# Proteins in decellularized extracellular matrix from normal human hippocampus [1-166 of 498]

Post-mortem normal human hippocampus was decellularized with Triton X-100 and then deoxycholate to enrich the extracellular matrix before label-free proteomics. The samples serve as a normal-brain reference for matrix changes in brain tumours. Detergent decellularization removes most, but not all, cellular material, so insoluble structures such as myelin and the cytoskeleton can persist.

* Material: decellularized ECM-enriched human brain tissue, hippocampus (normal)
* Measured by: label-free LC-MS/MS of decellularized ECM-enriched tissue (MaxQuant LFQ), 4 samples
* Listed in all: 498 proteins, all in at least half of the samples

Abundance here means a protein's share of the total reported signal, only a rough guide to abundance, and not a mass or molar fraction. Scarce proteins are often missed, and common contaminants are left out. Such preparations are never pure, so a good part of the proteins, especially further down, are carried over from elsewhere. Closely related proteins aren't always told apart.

rank	gene name	amount (%)	usual location
1	PLP1	27	cell membrane and myelin membrane
2	TUBA1B	8.1	cytoplasm and cytoskeleton
3	MBP	3.7	myelin membrane and nucleus
4	COL4A2	3.1	secreted and extracellular space
5	HSPG2	3	secreted and extracellular space
6	LAMB2	2.8	secreted and extracellular space
7	TUBB4B	2.8	cytoplasm and cytoskeleton
8	GFAP	2.7	cytoplasm
9	COL1A2	2.6	secreted and extracellular space
10	LAMC1	2.2	secreted and extracellular space
11	COL6A3	2.2	secreted and extracellular space
12	COL4A1	2.1	secreted and extracellular space
13	COL6A1	1.7	secreted and extracellular space
14	ACTG1	1.6	cytoplasm and cytoskeleton
15	NEFL	1.5	cell projection and axon
16	NEFM	1.5	cytoplasm and cytoskeleton
17	LAMA5	1.4	secreted and extracellular space
18	TINAGL1	1.1	secreted
19	MOG	1.1	cell membrane
20	COL6A2	1	secreted and extracellular space
21	CNP	0.92	membrane and melanosome
22	FBN1	0.9	secreted and extracellular space
23	LAMA2	0.81	secreted and extracellular space
24	VIM	0.78	cytoplasm and cytoskeleton
25	CLDN11	0.77	cell junction and tight junction
26	INA	0.69	
27	COL1A1	0.64	secreted and extracellular space
28	TUBB2A	0.63	cytoplasm and cytoskeleton
29	CAMK2A	0.6	synapse and postsynaptic density
30	PLEC	0.59	cytoplasm and cytoskeleton
31	FGB	0.58	secreted
32	TUBB4A	0.5	cytoplasm and cytoskeleton
33	TUBB	0.45	cytoplasm and cytoskeleton
34	FGG	0.44	secreted
35	HBB	0.44	
36	CKB	0.44	cytoplasm and cytosol
37	EEF1A1P5/EEF1A1	0.43	cytoplasm
38	H4C1	0.36	nucleus and chromosome
39	CRYAB	0.34	cytoplasm and nucleus
40	TUBA4A	0.34	cytoplasm and cytoskeleton
41	UBA52/RPS27A/UBB/…	0.33	cytoplasm and nucleus
42	NID1	0.31	secreted and extracellular space
43	YWHAZ	0.28	cytoplasm and melanosome
44	TUBA1A/TUBA3E	0.28	cytoplasm and cytoskeleton
45	H1-2	0.27	nucleus and chromosome
46	PKM	0.27	cytoplasm and nucleus
47	TGM2	0.27	cytoplasm and cytosol
48	FN1	0.25	secreted and extracellular space
49	FLNA	0.25	cytoplasm and cell cortex
50	DYNC1H1	0.25	cytoplasm and cytoskeleton
51	AGRN	0.23	secreted and extracellular space
52	SPTBN1	0.23	cytoplasm and cytoskeleton
53	ATP5F1A	0.22	mitochondrion and cell membrane
54	CLU	0.22	secreted and cytoplasm
55	TUBB3	0.21	cytoplasm and cytoskeleton
56	SYN1	0.21	synapse and Golgi
57	DPYSL2	0.19	cytoplasm and cytosol
58	HNRNPA2B1	0.19	nucleus and nucleoplasm
59	FGA	0.19	secreted
60	H2BC13/H2BC14/H2BC15/…	0.19	nucleus and chromosome
61	NEFH	0.18	cytoplasm and cytoskeleton
62	SLC4A1	0.16	cell membrane and basolateral cell membrane
63	MOBP	0.16	cytoplasm and perinuclear region
64	CFL1	0.15	nucleus and cytoplasm
65	VDAC1	0.15	mitochondrion and cell membrane
66	HSP90AB1	0.14	cytoplasm and melanosome
67	HNRNPK	0.14	cytoplasm and nucleus
68	SPTAN1	0.14	cytoplasm and cytoskeleton
69	H2AC14/H2AC12/H2AJ/…	0.14	nucleus and chromosome
70	VDAC2	0.14	mitochondrion and membrane
71	GNAI2	0.13	cytoplasm and cytoskeleton
72	ATP5F1B	0.13	mitochondrion
73	PLEKHB1	0.12	membrane and cytoplasm
74	ATP1A1	0.12	cell membrane and basolateral cell membrane
75	HSPA12A	0.11	cytoplasm and nucleus
76	SLC25A4	0.11	mitochondrion and membrane
77	ACTN1	0.11	cytoplasm and cytoskeleton
78	PSAP	0.11	lysosome and secreted
79	EMILIN1	0.11	secreted and extracellular space
80	GNB2	0.11	cytoplasm and perinuclear region
81	NSF	0.11	cytoplasm
82	GAPDH	0.1	cytoplasm and cytosol
83	GNAO1	0.1	cell membrane and membrane
84	YWHAG	0.1	cytoplasm and cytosol
85	CAV1	0.096	Golgi and cell membrane
86	NID2	0.095	secreted and extracellular space
87	CAVIN1	0.095	membrane and caveola
88	COL12A1	0.09	secreted and extracellular space
89	YWHAE	0.088	nucleus and cytoplasm
90	HSPA8	0.083	cytoplasm and melanosome
91	HK1	0.08	mitochondrion and cytoplasm
92	CLTC	0.08	cytoplasmic vesicle membrane and membrane
93	LAMB1	0.079	secreted and extracellular space
94	YWHAB	0.078	cytoplasm and melanosome
95	PFKP	0.076	cytoplasm
96	HSPB1	0.076	cytoplasm and nucleus
97	TLN1	0.075	cell projection and ruffle membrane
98	CAMK2B	0.074	cytoplasm and cytoskeleton
99	STXBP1	0.069	cytoplasm and cytosol
100	CBR1	0.068	cytoplasm
101	PFKM	0.067	cytoplasm
102	ACTA1/ACTC1/ACTA2/…	0.066	cytoplasm and cytoskeleton
103	TNS1	0.065	cell surface and cell junction
104	CD9	0.064	cell membrane and membrane
105	DNM1	0.058	cell membrane and membrane
106	PRKCG	0.058	cytoplasm and perinuclear region
107	GLUD1/GLUD2	0.058	mitochondrion and endoplasmic reticulum
108	SEPTIN7	0.057	cytoplasm and chromosome
109	HNRNPA3	0.056	nucleus
110	CD81	0.056	cell membrane and basolateral cell membrane
111	ATP1A2	0.055	membrane and cell membrane
112	PFKL	0.054	cytoplasm
113	CANX	0.054	endoplasmic reticulum and mitochondrion
114	MYO1C	0.05	cytoplasm and nucleus
115	ATP2A2	0.05	endoplasmic reticulum and sarcoplasmic reticulum membrane
116	TGFBI	0.05	secreted and extracellular space
117	MYADM	0.049	membrane
118	EPB41L3	0.049	cytoplasm and cytoskeleton
119	HBA1	0.047	
120	TUFM	0.047	mitochondrion
121	YWHAQ	0.047	cytoplasm
122	PDXK	0.046	cytoplasm and cytosol
123	IDH2	0.045	mitochondrion
124	MYH9	0.045	cytoplasm and cytoskeleton
125	MAP1B	0.045	cytoplasm and cytoskeleton
126	HNRNPH1	0.044	nucleus and nucleoplasm
127	LAMA4	0.044	secreted and extracellular space
128	VWF	0.044	secreted and extracellular space
129	MAP2	0.043	cytoplasm and cytoskeleton
130	PCBP1	0.043	nucleus and cytoplasm
131	RPS8	0.042	cytoplasm and membrane
132	CAVIN2	0.042	cytoplasm and cytosol
133	HNRNPU	0.041	nucleus and chromosome
134	MYH11	0.041	melanosome
135	ATP1A3	0.041	cell membrane
136	RPL18	0.041	cytoplasm and cytosol
137	CALM3/CALM2/CALM1	0.039	cytoplasm and cytoskeleton
138	RHOG	0.039	cell membrane
139	FSCN1	0.038	cytoplasm and cytosol
140	VDAC3	0.038	mitochondrion and membrane
141	SYN2	0.036	synapse
142	SLC25A11	0.036	mitochondrion
143	RAB10	0.036	cytoplasmic vesicle membrane and Golgi
144	PTGDS	0.035	rough endoplasmic reticulum and nucleus
145	DNM2	0.035	cytoplasm and cytoskeleton
146	SLC25A6	0.035	mitochondrion and membrane
147	CAMK2D	0.035	cell membrane and sarcolemma
148	HAPLN2	0.035	secreted and extracellular space
149	GPI	0.035	cytoplasm and secreted
150	FHL1	0.035	cytoplasm and nucleus
151	NDUFA4	0.034	mitochondrion
152	WDR1	0.034	cytoplasm and cytoskeleton
153	AKR1C1/AKR1C2	0.034	cytoplasm and cytosol
154	HNRNPA1/HNRNPA1L2	0.034	nucleus and cytoplasm
155	COL4A4	0.033	secreted and extracellular space
156	DDX17	0.033	nucleus and nucleolus
157	PYGB	0.033	
158	COL21A1	0.033	secreted and extracellular space
159	USP5	0.033	cytoplasm and stress granule
160	MYH10	0.033	cell projection and lamellipodium
161	NAMPT	0.033	nucleus and cytoplasm
162	SLC25A3	0.032	mitochondrion
163	EHD2	0.031	cell membrane and membrane
164	PCBP2/PCBP3	0.031	nucleus and cytoplasm
165	HNRNPD	0.031	nucleus and cytoplasm
166	EEF2	0.03	cytoplasm and nucleus

Myelin proteolipid protein heads the list, with myelin basic protein and MOG also high. Basement-membrane components follow closely: collagen IV, perlecan (HSPG2), laminin β2 and γ1, with nidogen-1 further down. Fibrinogen chains and haemoglobin point to some retained blood from the tissue's vasculature.